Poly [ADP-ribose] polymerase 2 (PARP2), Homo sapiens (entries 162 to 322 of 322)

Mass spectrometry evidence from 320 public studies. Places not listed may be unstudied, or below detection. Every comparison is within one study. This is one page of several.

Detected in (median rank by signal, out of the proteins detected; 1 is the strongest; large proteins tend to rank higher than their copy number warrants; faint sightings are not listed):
DLD-1 cells [no. 5500 of 9300 (2 studies, 5200 to 5800)]
lymphoma cell lines [no. 5400 of 9100 (1 study)]
GSC456 glioblastoma stem cells [no. 4800 of 7000 (1 study)]
HFFF2 cells (Homo sapiens with Human betaherpesvirus 5) [no. 4700 of 6800 (1 study)]
PANC-1 cells [no. 5300 of 8400 (1 study)]
RC-K8 cells [no. 5200 of 7800 (1 study)]
NCI-H1568 cells [no. 5000 of 7200 (1 study)]
H441 cells [no. 5200 of 7600 (1 study)]
MEG-01 cells [no. 5100 of 7400 (1 study)]
cultured cancer cells [no. 5700 of 8300 (1 study)]
T-REx-293 cells [no. 6200 of 8900 (1 study)]

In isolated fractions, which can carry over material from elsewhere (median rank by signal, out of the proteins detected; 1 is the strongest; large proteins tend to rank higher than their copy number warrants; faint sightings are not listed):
HAP1 cells, nucleus [no. 270 of 2400 (1 study)]
HEK293T cells, extracellular vesicles [no. 1200 of 4200 (1 study)]

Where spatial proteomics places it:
nucleus [U2OS cells, NCI-H1975 cells, NCI-H2009 cells, HEK293 cells]
high-density nucleosol, including ribosome [HCC827 cells, MCF7 cells, NCI-H322 cells]

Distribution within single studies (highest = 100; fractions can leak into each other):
bone cancer cell lines 100, thyroid cancer cells 87, upper aerodigestive tract cancer cell lines 82, liver cancer cell lines 69, down to kidney cancer cell lines 34
MDA-MB-468 cells 100, MDA-MB-453 cells 83, HCC2157 cells 62, HCC1599 cells 60, down to SUM185PE cells 39
embryoid bodies 100, induced pluripotent stem cells 93, foreskin fibroblasts 36
induced pluripotent stem cells 100, HT-29 cells 61, RKO cells 57
embryonic stem cells 100, embryoid bodies 88, foreskin fibroblasts 52
NALL-1 cells 100, REH cells 86, KARPAS-45 cells 68, Kasumi-9 cells 61, down to COG-LL-355h cells 16
COR-L24 cells 100, TT cells 67, SU.86.86 cells 60, KYSE-270 cells 46
induced pluripotent stem cells 100, HUVEC 21, iPSC-derived endothelial cells 14
U2OS cells 100, HCT116 cells 79, HEK293T cells 75, RPE1 cells 46
HuH-1 cells 100, Huh7 cells 86, HLE cells 84, HLF cells 76, down to SNU-387 cells 17
NCI-H2030 cells 100, SK-MEL-147 cells 87, LPS141 cells 68, MCF7 cells 50, down to BLM cells 30
HEK293 cells 100, RKO cells 70, U2OS cells 39, Jurkat cells 31, down to GAMG cells 9
HuH-1 cells 100, Huh7 cells 85, HLE cells 83, HLF cells 75, down to SNU-387 cells 17
fractions of neural stem cells: nucleus 100, cytosol 24, whole 22

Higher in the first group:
human 22Rv1 prostate cancer cells; PeS-9 (4 µM, 48 h) vs DMSO vehicle: quantified only in PeS-9 48 h (n=3)
human A1847 ovarian cancer cells; thalidomide-degrader-resistant vs parental: 1.6× (n=4)
primary B cells isolated from human peripheral blood and cultured; EBV infection (4 days) vs uninfected: 1.8× (n=3)
primary B cells isolated from human peripheral blood and cultured; EBV infection (7 days) vs uninfected: 1.7× (n=3)
primary B cells isolated from human peripheral blood and cultured; EBV infection (14 days) vs uninfected: 1.5× (n=3)
primary B cells isolated from human peripheral blood and cultured; EBV infection (28 days) vs uninfected: 1.3× (n=3)
human cultured cells; cysteine vs untreated: 1.7× (n=3)
human HFFF-TERT fibroblasts; MG132 (from 2 h after infection) vs no MG132, in vaccinia virus infection at 12 h: 1.3× (n=3)
human hTERT-RPE-1 cells synchronised with palbociclib; 15 h (M/early G1) vs 0 h after release from palbociclib arrest: 1.3× (n=2)
human K029A melanoma cells; chronic BRAF-inhibitor resistant vs parental, both DMSO-treated: 1.5× (n=3)
early-stage non-small cell lung cancer tumours; large cell neuroendocrine carcinoma vs adenocarcinoma: 1.7× (n=10)
human PaTu-8902 pancreatic cancer cells; 5 uM brequinar (24 h) vs DMSO: 1.4× (n=3)
human induced pluripotent stem cell-derived retinal pigment epithelium monolayers; 48 h after enzymatic dissociation vs undissociated monolayer: 1.4× (n=3)
chromatin fraction of human U2OS ARH3 knockout cells; olaparib vs DMSO, both ARH3 knockout with 90 min H2O2: 2.2× (n=4)
chromatin fraction of human U2OS cells; H2O2 (20 min) vs untreated: 1.5× (n=4)
chromatin fraction of human U2OS cells; H2O2 (60 min) vs untreated: 2.4× (n=4)
human U937 promonocytic cells; DON vs untreated: 1.3× (n=3)

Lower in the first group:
human 1BR3-hTERT immortalized fibroblasts; 6 Gy irradiation (48 h) vs untreated, in PBRM1 knockout cells: 3.7× (n=2)
BRAF-inhibitor-resistant human A375R melanoma cells selected with PLX4032; CR-1-31-B (10 nM, 36 h) vs DMSO: 1.6× (n=4)
human A431 epidermoid carcinoma cells; gefitinib (48 h) vs untreated, both with control siRNA: 1.4× (n=3)
human A549 cells; PR8 virus with NS1 F103/M106 infection vs mock: 1.8× (n=6)
human A549 lung adenocarcinoma cells; bleomycin (60 ug/mL, 72 h) vs DMSO control: 2.3× (n=5)
10-week cortical organoids differentiated from human induced pluripotent stem cells vs human induced pluripotent stem cells (UCLiOO017-A-1 line); cortical organoids (BrainPhys medium) vs undifferentiated iPSCs: 1.7× (n=3)
human neural stem cells differentiated in culture for 14 days vs human neural stem cells in culture; 14 days of differentiation (PBS) vs undifferentiated: 1.7× (n=3)
human DU145 prostate cancer cells; menadione vs untreated: 1.8× (n=4)
embryoid bodies differentiated from human HS980 embryonic stem cells vs human HS980 embryonic stem cells; embryoid body differentiation vs undifferentiated stem cells: 1.5× (n=3)
patient-derived GNS166 glioma stem cells cultured as adherent neural stem cell cultures; 5 µM FRB44 vs untreated: 2.4× (n=4)
patient-derived GNS166 glioma stem cells cultured as adherent neural stem cell cultures; 5 µM FRB56 vs untreated: 2.2× (n=4)
human GSC456 glioblastoma stem cells; YRDC knockdown vs control knockdown, both in high threonine medium: 1.5× (n=4)
human HCC827 lung adenocarcinoma cells; gefitinib-resistant HCC827/GR vs parental HCC827: 4× (n=3)
human HT29 colorectal cancer cells; PHD2 and GSTP1 double knockout vs control: 1.6× (n=3)
human Huh7.5 hepatoma cells transduced with lentivirus; Zika virus infection vs mock, in empty-vector control cells: 3.3× (n=4)
NP-40-insoluble fraction of human IMR90 lung fibroblasts; replicative senescent vs proliferative: 2.4× (n=4)
NP-40-insoluble fraction of human IMR90 lung fibroblasts; replicative senescent vs proliferative, both ATP-supplemented: 2.5× (n=4)
total lysate of human IMR90 lung fibroblasts; replicative senescent vs proliferative: 2× (n=4)
proliferative early-passage human IMR90 lung fibroblasts; Inflachromene (5 days) vs untreated: quantified only in untreated (n=3)
proliferative early-passage human IMR90 lung fibroblasts; DMAG-17 (3 days) vs untreated: 1.8× (n=3)
proliferative early-passage human IMR90 lung fibroblasts; serum starvation (0.01% FBS, 1 day) vs complete medium: 2.2× (n=3)
human IMR90 lung fibroblasts; replicative senescence vs proliferative cells: 2× (n=4)
human IMR90 lung fibroblasts; replicative senescence vs proliferative: 1.6× (n=4)
induced hepatocytes differentiated from human iPSCs in culture vs human induced pluripotent stem cells; induced hepatocytes vs iPSCs, both control: quantified only in iPSC control (n=5)
H9 human embryonic stem cells differentiating into induced neurons by NGN2 induction; day 10 vs day 0 of neuronal differentiation: 1.3× (n=2)
human iPSC-derived cells carrying doxycycline-inducible NGN2, cultured feeder-free; day 7 of neuronal induction vs undifferentiated iPSCs: 2.3× (n=3)
human iPSC-derived cells carrying doxycycline-inducible NGN2, cultured feeder-free; day 14 of neuronal induction vs undifferentiated iPSCs: 1.8× (n=3)
human iPSC-derived cardiomyocytes; day 60 vs day 5 of maturation, cTnC D65A mutant: 6.4× (n=3)
human iPSC-derived endothelial cells vs human induced pluripotent stem cells; iPSC-derived endothelial cells (day 21) vs undifferentiated iPSCs: 6.1× (n=3)
human induced pluripotent stem cells differentiated into keratinocytes in culture; day 17 of differentiation vs day 0: 2.8× (n=5)
human KOLF2.1J iPSCs differentiated into neurons in culture; day 7 of neuronal differentiation vs undifferentiated iPSCs: 1.8× (n=5)
human KOLF2.1J iPSCs differentiated into neurons in culture; day 10 of neuronal differentiation vs undifferentiated iPSCs: 2.2× (n=5)
human KOLF2.1J iPSCs differentiated into neurons in culture; day 14 of neuronal differentiation vs undifferentiated iPSCs: 2.2× (n=5)
human KOLF2.1J iPSCs differentiated into neurons in culture; day 21 of neuronal differentiation vs undifferentiated iPSCs: 2.3× (n=5)
human KOLF2.1J iPSCs differentiated into neurons in culture; day 28 of neuronal differentiation vs undifferentiated iPSCs: 2.4× (n=5)
human Ff-I01 iPSCs differentiated into hepatocyte-like cells in 2D culture; day 13 of differentiation vs day 0 iPSCs: 1.8× (n=3)
human Ff-I01 iPSCs differentiated into hepatocyte-like cells in 2D culture; day 17 of differentiation vs day 0 iPSCs: 2.7× (n=2)
human Ff-I01 iPSCs differentiated into hepatocyte-like cells in 2D culture; day 21 of differentiation vs day 0 iPSCs: 2.3× (n=3)
immortalized human KM155C25 skeletal muscle satellite cells; differentiation day 1 (24 h) vs proliferating myoblasts (day -1): 1.3× (n=3)
immortalized human KM155C25 skeletal muscle satellite cells; differentiation day 2 (48 h) vs proliferating myoblasts (day -1): 1.4× (n=3)
immortalized human KM155C25 skeletal muscle satellite cells; differentiation day 3 (72 h) vs proliferating myoblasts (day -1): 1.5× (n=3)
immortalized human KM155C25 skeletal muscle satellite cells; differentiation day 4 (96 h) vs proliferating myoblasts (day -1): 1.5× (n=3)
human LNCaP prostate cancer cells vs human RWPE-1 benign prostate epithelial cells; LNCaP prostate cancer cells vs benign RWPE-1 cells, both in MEM: 1.5× (n=3)
human LNCaP cells grown in charcoal-stripped serum medium; 10 nM R1881 vs ethanol vehicle: 2.8× (n=3)
human LUHMES cells differentiated towards neurons in culture; day 15 of differentiation vs day 0, wild type: 2.4× (n=3)
human MCF7 breast cancer cells; tamoxifen-resistant (TAMR) vs parental, both serum-starved and unstimulated: 1.6× (n=3)
human MCF7 breast cancer cells; tamoxifen-resistant (TAMR) cells with 4-hydroxytamoxifen vs parental cells in normal medium: 1.5× (n=3)
human MDA-MB-231 breast cancer cells; palbociclib (7 days) vs DMSO, in serum-containing medium: 2.6× (n=2)
human MDA-MB-231 breast cancer cells; palbociclib (7 days) vs DMSO, serum-free medium for the last 24 h: 2.5× (n=3)
human MDA-MB-231 triple-negative breast cancer cells; radioresistant vs parental (radiosensitive): 1.8× (n=3)
human MM.1S multiple myeloma cells; palbociclib (24 h) vs DMSO: 1.3× (n=2)
human MM.1S multiple myeloma cells; E14 (1 µM, 18 h) vs DMSO: 1.8× (n=4)
human MOLM-14 acute myeloid leukemia cells; 100 nM crenolanib vs DMSO control: 1.3× (n=3)
human PANC-1 pancreatic cancer cells; RMC-7977 (168 h) vs DMSO: 2× (n=3)
pancreatic cells differentiated in vitro from human embryonic stem cell line HUES8; day 59 duct-like organoids vs day 13 pancreatic progenitors: 1.4× (n=3)
human ReNcell neural stem cells differentiated into neurons; day 3 vs day 0 of neuronal induction, 2D culture: 3× (n=2)
human ReNcell neural stem cells differentiated into neurons; day 8 vs day 0 of neuronal induction, 2D culture: 2.5× (n=2)
human ReNcell neural stem cells differentiated into neurons; day 18 vs day 0 of neuronal induction, 2D culture: 3.1× (n=2)
human SH-SY5Y neuroblastoma cells; differentiation for 10 days vs undifferentiated, wild type: 2.9× (n=3)
human naive pluripotent stem cells differentiated in 2D culture toward trophectoderm; 2% DMSO vs N2B27 medium without DMSO: 1.6×
human U251 glioblastoma cells under continuous temozolomide treatment; temozolomide for 6 days vs untreated: 1.7× (n=5)
human U2OS osteosarcoma cells; Nutlin-3a (24 h) vs DMSO, in parental cells: 2× (n=10)
human U2OS osteosarcoma cells; Nutlin-3a (24 h) vs DMSO, in RFX7 knock-out cells: 1.9× (n=10)
human WaGa Merkel cell carcinoma cells; TA shRNA knockdown vs no knockdown, both with doxycycline for 9 days: 1.6× (n=3)

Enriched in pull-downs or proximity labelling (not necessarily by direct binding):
affinity purifications from human cells expressing SARS-CoV-2 Nsp1; Nsp1 pull-down vs control pull-down: quantified only in Nsp1 (n=3)
GFP pull-downs from chromatin-enriched fractions of human cells; GFP-ELOF1 pull-down vs GFP alone, after UV: quantified only in ELOF1 UV (n=4)
GFP pull-downs from chromatin-enriched fractions of human cells; mutant GFP-ELOF1 pull-down vs GFP alone, after UV: quantified only in ELOF1 mutant UV (n=4)
pull-downs with recombinant AMP-Rlig1 from lysates of human HEK293 Rlig1-knockout cells vs pull-downs with beads alone from lysates of human HEK293 Rlig1-knockout cells; AMP-Rlig1 pull-down vs bead control, unstressed cells: 6.6× (n=3)
pull-downs with recombinant AMP-Rlig1 from lysates of human HEK293 Rlig1-knockout cells vs pull-downs with beads alone from lysates of human HEK293 Rlig1-knockout cells; AMP-Rlig1 pull-down vs bead control, menadione-treated cells: 4.5× (n=3)
anti-FLAG pull-downs from human HEK293T cells transiently transfected with 3xFLAG constructs; 3xFLAG-DIDO1 pull-down vs empty vector: quantified only in DIDO1 (n=3)
anti-FLAG pull-downs from human HEK293T cells transiently transfected with 3xFLAG constructs; 3xFLAG-DIDO2 pull-down vs empty vector: quantified only in DIDO2 (n=3)
anti-FLAG pull-downs from human HEK293T cells transiently transfected with 3xFLAG constructs; 3xFLAG-DIDO3 pull-down vs empty vector: quantified only in DIDO3 (n=3)
anti-FLAG pull-downs from human HEK293T cells transiently transfected with 3xFLAG constructs; 3xFLAG-DIDO3 ΔSPOC pull-down vs empty vector: quantified only in DIDO3 ΔSPOC (n=3)
streptavidin-bead pull-downs from human HEK293T cell lysate; nucleosome pull-down vs empty beads: 130× (n=3)
streptavidin-bead pull-downs from human HEK293T cell lysate; chromatosome (unmodified H1.2) pull-down vs empty beads: 110× (n=3)
lysates of interferon-treated, differentiated HBV-replicating HepG2H1.3 cells, pulled down with streptavidin beads; double-stranded DNA oligomer 033 pull-down vs beads only: quantified only in dsDNA 033 (n=4)
His6-tagged bait pull-downs on m-IMAC columns from human MCF-7 cell lysate; His6-Max pull-down vs His6-GFP control pull-down: 4.2× (n=3, technical repeats)
anti-JUN immunoprecipitates from nuclear extracts of human SAOS-2 cells; JUN IP in DMSO-treated cells vs JUN IP in JUN-knockout cells: quantified only in DMSO IP (n=4)
nucleic acid affinity pull-downs from lysates of human THP-1 cells; double-stranded ISD vs single-stranded ISD DNA: 3.1× (n=3)
nucleic acid affinity pull-downs from lysates of human THP-1 cells; RNA:ISD hybrid vs single-stranded ISD DNA: 3.3× (n=3)
anti-GFI1 or IgG pull-downs from human THP-1 cells; anti-GFI1 pull-down vs IgG control: quantified only in THP-1 GFI1 (n=3)
anti-GFP pull-downs from human U2OS (FRT) ALC1-knockout cells expressing GFP-tagged proteins; GFP-ALC1 pull-down vs GFP alone: quantified only in ALC1 WT (n=4)
anti-GFP pull-downs from human U2OS (FRT) cells expressing GFP-tagged proteins; PARP1-GFP pull-down vs GFP alone, both UV-C irradiated: quantified only in PARP1, UV (n=4)
anti-GFP pull-downs from human U2OS (FRT) cells expressing GFP-tagged proteins; GFP-PARP2 pull-down vs GFP alone, both UV-C irradiated: quantified only in PARP2, UV (n=4)
anti-GFP pull-downs from human U2OS cells; GFP-TPX2 pull-down vs GFP alone: quantified only in GFP-TPX2 (n=3)

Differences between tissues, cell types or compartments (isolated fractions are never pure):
Homo sapiens CD4+ T cells; nucleus vs cytosol, resting cells: 2.2× higher (n=3)
Homo sapiens; fibroblasts vs iPSCs: 2.6× lower (n=3)
Homo sapiens; foreskin fibroblasts vs H9 embryonic stem cells: 1.9× lower (n=3)
Homo sapiens HEK293F cells; nuclear fraction vs cytoplasmic fraction: 3.4× higher (n=4)
human HEK293T cells expressing cleavable epitope-tagged REEP5; microsomes vs cell lysate: 1.5× higher (n=3)
Homo sapiens; HT-29 cells vs iPSCs: 1.6× lower (n=3)
Homo sapiens; HUVECs vs iPSCs: 4.9× lower (n=3)
human neural stem cells; nucleus vs whole cell input: 3.8× higher (n=4)
human neural stem cells; nucleus vs cytosol: 3.2× higher (n=4)
Homo sapiens; RKO cells vs iPSCs: 1.7× lower (n=3)

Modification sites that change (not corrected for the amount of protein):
K21 acetylation (Q9UGN5): human JJN3 multiple myeloma cells; KANSL2 knockout vs wild type: 1.8× lower (n=4)
S226 phosphorylation (Q9UGN5): human A549 cells; HBSS starvation (1 h) vs fed DMEM: 1.6× lower (n=6)
S226 phosphorylation (Q9UGN5): human BL-2 Burkitt lymphoma cells; 30 min anti-IgM stimulation vs unstimulated, both with DMSO solvent: 1.6× higher (n=2)
S226 phosphorylation (Q9UGN5): human BT-474 cells; 10% serum (10 min) vs untreated: 1.6× higher (n=4)
S226 phosphorylation (Q9UGN5): human DLD-1 cells; 10% serum (10 min) vs untreated: 3.3× higher (n=4)
S226 phosphorylation (Q9UGN5): human HCT116 cells; Salmonella infection (30 min) vs uninfected: 2× higher (n=3)
S226 phosphorylation (Q9UGN5): human HCT116 cells; Salmonella infection for 2 h vs 30 min: 2.6× lower (n=3)
S226 phosphorylation (Q9UGN5): human ML-1 cells; 10% serum (10 min) vs untreated: 5.3× higher (n=4)
S226 phosphorylation (Q9UGN5): human OVCAR5 ovarian cancer cells; cisplatin for 24 h vs untreated, V5-CT45 cells: 2.2× lower (n=4)
S33 phosphorylation (Q9UGN5): human BL-2 Burkitt lymphoma cells; 30 min anti-IgM stimulation vs unstimulated, both with DMSO solvent: 1.4× lower (n=2)
S33 phosphorylation (Q9UGN5): human NCI-H358 lung cancer cells; MRTX1257 (24 h) vs DMSO: 1.9× lower (n=4)
S33 phosphorylation (Q9UGN5): human MIA PaCa-2 pancreatic cancer cells; MRTX1257 (24 h) vs DMSO: 2.6× lower (n=4)
S33 phosphorylation (Q9UGN5): human pluripotent stem cells differentiating into cerebral organoids; 8 days vs 0 min of differentiation: 1.6× lower (n=4)
S34 phosphorylation (Q9UGN5): human BL-2 Burkitt lymphoma cells; 30 min anti-IgM stimulation vs unstimulated, both with DMSO solvent: 1.3× lower (n=2)
S34 phosphorylation (Q9UGN5): human OVCAR5 ovarian cancer cells; cisplatin for 24 h vs untreated, V5-CT45 cells: 2.4× higher (n=4)
S34 phosphorylation (Q9UGN5): human PANC-1 pancreatic carcinoma cells; vvDD-IL2 vaccinia virus infection vs mock: 1.4× lower (n=4)
S34 phosphorylation (Q9UGN5): human pancreatic ductal adenocarcinoma cells; copanlisib (24 h) vs vehicle control (24 h): 2.1× lower (n=3)
S34 phosphorylation (Q9UGN5): human pluripotent stem cells differentiating into cerebral organoids; 4 days vs 0 min of differentiation: 1.5× lower (n=4)
S34 phosphorylation (Q9UGN5): human pluripotent stem cells differentiating into cerebral organoids; 8 days vs 0 min of differentiation: 1.8× lower (n=4)
S34 phosphorylation (Q9UGN5): human U251 glioblastoma cells; 10 µM ALGERNON (72 h) vs untreated: 1.7× higher (n=4)